## Escherichia coli treA – Periplasmic trehalase

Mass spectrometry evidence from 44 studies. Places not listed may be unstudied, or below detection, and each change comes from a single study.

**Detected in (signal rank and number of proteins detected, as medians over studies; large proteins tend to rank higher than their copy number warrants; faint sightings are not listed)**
adhered cells	rank 400 of 1000 (1 study)
cultured cells	rank 650 of 1900 (37 studies, middle half 480 to 990)
biofilm	rank 680 of 2100 (2 studies, 260 to 1100)
cultured cells (Escherichia coli with Piromyces finnis)	rank 620 of 1600 (1 study)
cultured cells (Escherichia coli with Escherichia phage hildybeyeler)	rank 1000 of 2400 (1 study)
biofilm (Proteus mirabilis with Escherichia coli)	rank 1700 of 5300 (1 study)
biofilm (Proteus mirabilis with Escherichia coli with Enterococcus faecalis)	rank 1900 of 5700 (1 study)
cultured cells (Escherichia coli with Escherichia virus T7)	rank 1800 of 2700 (1 study)

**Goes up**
Escherichia coli K-12 DH5α cells grown in M9LB medium; early stationary phase vs exponential phase: 1.4× (n=3)
engineered formatotrophic Escherichia coli K4 strains carrying the mevalonate pathway plasmid; K4M* strain vs K4e parental strain, during mevalonate production: 1.6× (n=4)
engineered formatotrophic Escherichia coli K4 strains carrying the mevalonate pathway plasmid; evolved K4Me1 vs K4e parental strain, during mevalonate production: 1.7× (n=4)
engineered formatotrophic Escherichia coli K4 strains; K4M* strain vs K4e parental strain: 2.7× (n=3)
engineered formatotrophic Escherichia coli K4 strains; evolved K4Me1 vs K4e parental strain: 3.5× (n=3)
engineered formatotrophic Escherichia coli K4 strains; evolved K4Me2 vs K4e parental strain: 3.5× (n=3)

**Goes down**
Escherichia coli W3110 Δrha cells carrying a rhamnose-inducible expression vector, grown in LB; periplasmic hGH production (Hbp signal peptide) vs empty vector: quantified only in empty vector (n=3)
Escherichia coli W3110 Δrha cells carrying a rhamnose-inducible expression vector, grown in LB; periplasmic hGH production (OmpA signal peptide) vs empty vector: 1.8× (n=3)
Escherichia coli K-12 cells growing in LB; 90 min outgrowth vs stationary phase (0 min): 1.9× (n=2)
Escherichia coli K-12 MG1655 cells grown in Gutnick minimal medium and nitrogen-starved for 24 h; hfq deletion vs wild type: 6.9× (n=3)
Escherichia coli K-12 MG1655 cultures; lon E240K suppressor vs rnpA49 parent, both at 30 C: 1.9× (n=2)
Escherichia coli K-12 MG1655 cultures; lon E240K suppressor vs rnpA49 parent, both at 40 C: 2× (n=2)
Escherichia coli BW25113 cells grown anaerobically in LB with nitrate; tusA deletion vs wild type: 1.6× (n=3)
Escherichia coli BW25113 cells grown anaerobically in LB with nitrate; mnmA deletion vs wild type: 1.6× (n=3)
Escherichia coli BW25113 cells grown in M9 minimal medium; glucose plus casamino acids vs glucose only, wild type: 2.2× (n=3)
Escherichia coli BW25113 cells grown in M9 minimal medium; glucose plus casamino acids vs glucose only, argR deletion: 1.5× (n=3)
Escherichia coli cells grown in M9 minimal medium; glucose plus casamino acids vs glucose only, strain LY177: 2.2× (n=3)
engineered E. coli strain MX203 cultures; 0.5 mM IPTG vs no IPTG, phaB plasmid: 1.9× (n=3)